# 5-Phenylvaleric acid

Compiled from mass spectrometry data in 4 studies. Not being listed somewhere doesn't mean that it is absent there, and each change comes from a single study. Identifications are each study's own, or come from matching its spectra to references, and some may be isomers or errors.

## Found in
blood serum (Homo sapiens): 1 study
urine (Mus musculus with Bacteroides thetaiotaomicron): 1 study
urine (Mus musculus with Clostridium sporogenes): 1 study
blood serum (Mus musculus): 1 study
urine (Rattus norvegicus): 1 study